== Arabidopsis thaliana Eukaryotic translation initiation factor 4G (EIF4G) ==

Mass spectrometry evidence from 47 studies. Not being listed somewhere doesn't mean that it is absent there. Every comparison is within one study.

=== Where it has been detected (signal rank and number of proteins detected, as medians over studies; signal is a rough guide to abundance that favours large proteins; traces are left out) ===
cell suspension culture [no. 630 of 4800 (1 study)]
embryo [no. 540 of 1900 (1 study)]
leaf epidermis [no. 840 of 3700 (1 study)]
leaf epidermis (Arabidopsis thaliana with Fusarium graminearum) [no. 970 of 3600 (1 study)]
mature pollen [no. 1000 of 3700 (1 study)]
leaf [no. 1100 of 3000 (5 studies, 900 to 2200)]
seedling [no. 1500 of 4600 (14 studies, middle half 870 to 2100)]
seed [no. 2000 of 7800 (1 study)]
cultured cells [no. 1800 of 3500 (3 studies, 650 to 1800)]
root [no. 2700 of 6600 (5 studies, 1500 to 4500)]
whole plant [no. 2400 of 4600 (5 studies, 1200 to 5100)]
shoot [no. 2300 of 4100 (4 studies, 1700 to 3900)]
rosette [no. 2600 of 4000 (2 studies, 1500 to 3600)]

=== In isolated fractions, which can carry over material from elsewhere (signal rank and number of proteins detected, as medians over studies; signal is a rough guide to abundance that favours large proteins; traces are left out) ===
inflorescence, nuclei-enriched extract [no. 780 of 3200 (1 study)]
root, plasma membrane [no. 1200 of 4800 (1 study)]
seed, polysomes [no. 1700 of 6400 (1 study)]

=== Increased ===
combined high light and chilling stress (72 h) vs control conditions, in Col-0, in rosette leaves of Arabidopsis thaliana Col-0 plants: 1.6× (n=3)
150 mM NaCl for 2 days vs untreated, in Col-0, in seedlings of Arabidopsis thaliana Col-0: 2× (n=3)

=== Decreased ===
72 h white light vs 0 h (etiolated), in whole seedlings of Arabidopsis thaliana Col-0 grown 3 days in the dark: 1.7× (n=3)
96 h white light vs 0 h (etiolated), in whole seedlings of Arabidopsis thaliana Col-0 grown 3 days in the dark: 2× (n=3)
carbon starvation vs control with carbon, in atg7 knockout, in Arabidopsis thaliana plants: 2× (n=4)
nitrogen starvation vs control with nitrogen, in atg8 nine-gene mutant, in Arabidopsis thaliana plants: 1.6× (n=4)

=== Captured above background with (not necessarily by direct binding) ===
BIN2-YFP-TurboID vs YFP-YFP-TurboID proximity labeling, in transgenic Arabidopsis thaliana seedlings expressing TurboID fusions, grown 16 days on 14N or 15N medium: 3.4× (n=2)
3HA-FBW2 pull-down vs Col-0 control, in anti-HA immunoprecipitates from Arabidopsis thaliana seedlings: 6.3× (n=4)
3HA-FBW2 pull-down in ago1-27 mutant vs Col-0 control, in anti-HA immunoprecipitates from Arabidopsis thaliana seedlings: 9× (n=4)
GFP-AGO1 pull-down vs Col-0 (no GFP) control pull-down, both after 1 h at 37°C, in anti-GFP pull-downs from Arabidopsis thaliana seedlings: 34× (n=4)
TurboID-YFP-LTI6b pull-down vs untagged rhm1-1 background, in streptavidin pull-downs from biotin-treated rhm1-1 mutant seedlings expressing TurboID-YFP-LTI6b vs streptavidin pull-downs from biotin-treated rhm1-1 mutant seedlings without TurboID construct: 20× (n=3)